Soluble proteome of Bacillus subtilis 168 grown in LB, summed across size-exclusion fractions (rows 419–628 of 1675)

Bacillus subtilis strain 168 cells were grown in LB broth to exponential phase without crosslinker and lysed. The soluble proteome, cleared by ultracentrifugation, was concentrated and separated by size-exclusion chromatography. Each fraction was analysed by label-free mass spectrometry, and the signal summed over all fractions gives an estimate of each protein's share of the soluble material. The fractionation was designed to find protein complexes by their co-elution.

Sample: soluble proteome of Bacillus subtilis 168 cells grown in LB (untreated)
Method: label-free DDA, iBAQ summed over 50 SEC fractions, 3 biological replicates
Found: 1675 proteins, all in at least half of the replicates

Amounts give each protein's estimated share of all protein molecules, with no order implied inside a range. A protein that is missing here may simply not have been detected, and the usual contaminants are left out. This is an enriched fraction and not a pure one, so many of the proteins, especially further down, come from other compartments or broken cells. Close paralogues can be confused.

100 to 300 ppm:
gene,protein id,protein name
acsA,P39062,Acetyl-coenzyme A synthetase
adeC,P39761,Adenine deaminase
aroD,P35146,3-dehydroquinate dehydratase
aroE,P54374,Shikimate dehydrogenase (NADP(+))
bacG,P39644,NADPH-dependent reductase BacG
bdr,P50736,Bacilliredoxin reductase Bdr
bglP,P40739,PTS system beta-glucoside-specific EIIBCA component
bshB1,P42981,N-acetyl-alpha-D-glucosaminyl L-malate deacetylase 1
bshC,P55342,Putative cysteine ligase BshC
cgoX,P32397,Coproporphyrinogen III oxidase
cheV,P37599,Chemotaxis protein CheV
cheW,P39802,Chemotaxis protein CheW
clpE,O31673,ATP-dependent Clp protease ATP-binding subunit ClpE
clpQ,P39070,ATP-dependent protease subunit ClpQ
coaD,O34797,Phosphopantetheine adenylyltransferase
comA,P14204,Transcriptional regulatory protein ComA
comEB,P32393,ComE operon protein 2
comZ,O32437,ComG operon repressor
cutI,P94431,Copper-binding protein CutI
dacA,P08750,D-alanyl-D-alanine carboxypeptidase DacA
dagK,O31502,Diacylglycerol kinase
dapX,P16524,Probable N-acetyl-LL-diaminopimelate aminotransferase
dck,P37529,Deoxyadenosine/deoxycytidine kinase
dhaS,O34660,Putative aldehyde dehydrogenase DhaS
disA,P37573,DNA integrity scanning protein DisA
dltE,P39577,Uncharacterized oxidoreductase DltE
dnaA,P05648,Chromosomal replication initiator protein DnaA
dnaJ,P17631,Chaperone protein DnaJ
era,P42182,GTPase Era
etfA,P94551,Electron transfer flavoprotein subunit alpha
etfB,P94550,Electron transfer flavoprotein subunit beta
fadB,P94549,Probable enoyl-CoA hydratase
fbp,Q45597,"Fructose-1,6-bisphosphatase class 3"
ffh,P37105,Signal recognition particle protein
fliG,P23448,Flagellar motor switch protein FliG
fliW,P96503,Flagellar assembly factor FliW
fmt,P94463,Methionyl-tRNA formyltransferase
ftsA,P28264,Cell division protein FtsA
ftsH,P37476,ATP-dependent zinc metalloprotease FtsH
fur,P54574,Ferric uptake regulation protein
galT,P39575,Galactose-1-phosphate uridylyltransferase
gapB,O34425,Glyceraldehyde-3-phosphate dehydrogenase 2
gbsB,P71017,Choline dehydrogenase
glpF,P18156,Glycerol uptake facilitator protein
gpsA,P46919,Glycerol-3-phosphate dehydrogenase [NAD(P)+]
gpsB,P0CI74,Cell cycle protein GpsB
gyrA,P05653,DNA gyrase subunit A
hemAT,O07621,Heme-based aerotactic transducer HemAT
hisC,P17731,Histidinol-phosphate aminotransferase
hxlA,P42405,3-hexulose-6-phosphate synthase
ilvD,P51785,Dihydroxy-acid dehydratase
infA,P20458,Translation initiation factor IF-1
infB,P17889,Translation initiation factor IF-2
iolA,P42412,Malonate-semialdehyde dehydrogenase
iolG,P26935,Inositol 2-dehydrogenase/D-chiro-inositol 3-dehydrogenase
ispH,P54473,4-hydroxy-3-methylbut-2-enyl diphosphate reductase
lexA,P31080,LexA repressor
ligA,O31498,DNA ligase
lipA,O32129,Lipoyl synthase
luxS,O34667,S-ribosylhomocysteine lyase
lytB,Q02113,Amidase enhancer
manP,O31645,PTS system mannose-specific EIIBCA component
menF,P23973,Isochorismate synthase MenF
metQ,O32167,Methionine-binding lipoprotein MetQ
minD,Q01464,Septum site-determining protein MinD
mnmA,O35020,tRNA-specific 2-thiouridylase MnmA
moaE,O31705,Molybdopterin synthase catalytic subunit
moeA,O31703,Molybdopterin molybdenumtransferase
mrgA,P37960,Metalloregulation DNA-binding stress protein
mtlD,P42957,Mannitol-1-phosphate 5-dehydrogenase
murG,P37585,UDP-N-acetylglucosamine--N-acetylmuramyl-(pentapeptide) pyrophosphoryl-undecaprenol N-acetylglucosamine transferase
oppA,P24141,Oligopeptide-binding protein OppA
pabB,P28820,Aminodeoxychorismate synthase component 1
pgl,O34499,6-phosphogluconolactonase
phoH,P46343,PhoH-like protein
plsX,P71018,Phosphate acyltransferase
polX,P94544,DNA polymerase/3'-5' exonuclease PolX
ppnKA,O31612,NAD kinase 1
proA,P39821,Gamma-glutamyl phosphate reductase
purR,P37551,Purine biosynthesis transcriptional repressor PurR
pyrR,P39765,Bifunctional protein PyrR
qoxB,P34956,Quinol oxidase subunit 1
queA,O32054,S-adenosylmethionine:tRNA ribosyltransferase-isomerase
queC,O31675,7-cyano-7-deazaguanine synthase
recR,P24277,Recombination protein RecR
ribBA,P17620,Riboflavin biosynthesis protein RibBA
rlmN,O34617,Probable dual-specificity RNA methyltransferase RlmN
rocD,P38021,Ornithine aminotransferase
rok,O34857,Repressor Rok
rpsU,P21478,Small ribosomal subunit protein bS21
rqcP2,P71020,Ribosome-associated protein quality control protein P2
rsbRA,P42409,RsbT co-antagonist protein RsbRA
rsbRB,O34860,RsbT co-antagonist protein RsbRB
rsbT,P42411,Serine/threonine-protein kinase RsbT
rsmH,Q07876,Ribosomal RNA small subunit methyltransferase H
sigB,P06574,RNA polymerase sigma-B factor
smc,P51834,Chromosome partition protein Smc
soj,P37522,Sporulation initiation inhibitor protein Soj
spo0A,P06534,Stage 0 sporulation protein A
srfAA,P27206,Surfactin synthase subunit 1
srfAB,Q04747,Surfactin synthase subunit 2
srfAC,Q08787,Surfactin synthase subunit 3
sufA,O32113,Uncharacterized protein SufA
sul,P28822,Dihydropteroate synthase
tatAy,O05522,Sec-independent protein translocase protein TatAy
tcdA,O32037,tRNA threonylcarbamoyladenosine dehydratase
tcyA,P42199,L-cystine-binding protein TcyA
tgt,O32053,Queuine tRNA-ribosyltransferase
thrC,P04990,Threonine synthase
tmk,P37537,Thymidylate kinase
topA,P39814,DNA topoisomerase 1
trmD,O31741,tRNA (guanine-N(1)-)-methyltransferase
trxA,P14949,Thioredoxin
tsaB,O05516,tRNA threonylcarbamoyladenosine biosynthesis protein TsaB
udk,O32033,Uridine kinase
xseB,P54522,Exodeoxyribonuclease 7 small subunit
yaaT,P37541,Stage 0 sporulation protein YaaT
ycgT,O31475,Ferredoxin--NADP reductase 1
ydcI,O31489,Uncharacterized protein YdcI
ydhE,O05496,Uncharacterized UDP-glucosyltransferase YdhE
ydiF,O05519,Putative ATP-binding protein YdiF
ydiR,O35025,Type II restriction enzyme BsuMI component YdiR
ydjE,O34768,Uncharacterized sugar kinase YdjE
ydjF,P54617,Phage shock protein A homolog
yeaA,O34803,Uncharacterized protein YeaA
yeeB,O34469,Putative ATP-dependent helicase YeeB
yerA,O34909,Putative adenine deaminase YerA
yfiY,O31567,Probable siderophore-binding lipoprotein YfiY
yfjR,O34969,Uncharacterized oxidoreductase YfjR
yfmC,O34348,Fe(3+)-citrate-binding protein YfmC
yfmJ,O34812,Putative NADP-dependent oxidoreductase YfmJ
yhaH,O07516,Uncharacterized membrane protein YhaH
yhaM,O07521,3'-5' exoribonuclease YhaM
yhbJ,O31593,Putative efflux system component YhbJ
yhcX,P54608,Probable hydrolase YhcX
yhfI,O07607,Probable metallo-hydrolase YhfI
yhfK,O07609,Uncharacterized sugar epimerase YhfK
yhfP,O07615,Putative quinone oxidoreductase YhfP
yhxA,P33189,Uncharacterized aminotransferase YhxA
yisK,O06724,Oxaloacetate tautomerase YisK
yjbM,O31611,GTP pyrophosphokinase YjbM
ykhA,P49851,Uncharacterized acyl-CoA thioester hydrolase YkhA
ykrA,Q45494,Putative phosphatase YkrA
ylaL,O07636,Uncharacterized protein YlaL
ylbF,O34412,Regulatory protein YlbF
ylbN,O34445,Uncharacterized protein YlbN
ymcA,O31779,Uncharacterized protein YmcA
ymdB,O31775,"2',3'-cyclic-nucleotide 2'-phosphodiesterase"
yncF,O31801,Deoxyuridine 5'-triphosphate nucleotidohydrolase YncF
yokG,O32000,SPbeta prophage-derived pesticidal crystal protein-like YokG
yorD,P68575,SPbeta prophage-derived stress response protein SCP1
ypiA,P54389,TPR repeat-containing protein YpiA
ypuA,P31847,Uncharacterized protein YpuA
ypvA,P50831,Probable ATP-dependent helicase YpvA
yqeM,P54458,Putative methyltransferase YqeM
yqfO,P54472,GTP cyclohydrolase 1 type 2 homolog
yqkB,P54565,Uncharacterized protein YqkB
yqzC,O32023,Uncharacterized protein YqzC
yrbE,O05389,Uncharacterized oxidoreductase YrbE
yrdC,O07081,Uncharacterized isochorismatase family protein YrdC
yrhD,O05396,Uncharacterized protein YrhD
yrhE,Q795Y4,Putative formate dehydrogenase YrhE
yrkL,P54439,Uncharacterized NAD(P)H oxidoreductase YrkL
ysmA,P11469,Uncharacterized protein YsmA
ytjP,O34944,Putative dipeptidase YtjP
ytmB,O34365,Uncharacterized protein YtmB
ytnA,O34618,Uncharacterized amino acid permease YtnA
ytoP,O34924,Putative aminopeptidase YtoP
ytpQ,O34496,UPF0354 protein YtpQ
ytsP,O34553,Protein YtsP
ytxH,P40780,Uncharacterized protein YtxH
yutI,O32119,Putative nitrogen fixation protein YutI
yutJ,O32117,NADH dehydrogenase-like protein YutJ
yvbH,O32245,Uncharacterized protein YvbH
yvcJ,O06973,Nucleotide-binding protein YvcJ
yvyD,P28368,Ribosome hibernation promotion factor
ywrO,P80871,General stress protein 14
yydB,Q45600,Uncharacterized metallophosphoesterase-like protein YydB
yydD,Q45598,Uncharacterized protein YydD
zur,P54479,Zinc-specific metallo-regulatory protein

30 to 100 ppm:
gene,accession,description
bshA,P42982,N-acetyl-alpha-D-glucosaminyl L-malate synthase
cheA,P29072,Chemotaxis protein CheA
fruA,P71012,PTS system fructose-specific EIIABC component
ftsX,O34876,Cell division protein FtsX
gcvH,O32174,Glycine cleavage system H protein
gcvPB,P54377,Probable glycine dehydrogenase (decarboxylating) subunit 2
glcK,P54495,Glucokinase
hflX,P94478,GTPase HflX
htpG,P46208,Chaperone protein HtpG
ispA,P54383,Farnesyl diphosphate synthase
mfd,P37474,Transcription-repair-coupling factor
murAB,P19670,UDP-N-acetylglucosamine 1-carboxyvinyltransferase 2
namA,P54550,NADPH dehydrogenase
pepA,O32106,Probable cytosol aminopeptidase
pfyP,O34627,Blue-light photoreceptor
ptsG,P20166,PTS system glucose-specific EIICBA component
rnjA,Q45493,Ribonuclease J1
rsbS,P42410,RsbT antagonist protein RsbS
scpB,P35155,Segregation and condensation protein B
sdaAB,O34635,"Probable L-serine dehydratase, beta chain"
tdk,Q03221,Thymidine kinase
thiG,O31618,Thiazole synthase
thiM,P39593,Hydroxyethylthiazole kinase
yisX,O06733,Uncharacterized protein YisX
ylaN,O07638,UPF0358 protein YlaN
yqfL,P54470,"Putative pyruvate, phosphate dikinase regulatory protein"
yqhL,P54510,Uncharacterized protein YqhL
yrrB,O34452,TPR repeat-containing protein YrrB
ytcJ,O34355,Putative amidohydrolase YtcJ
ytkK,O34308,Putative oxidoreductase YtkK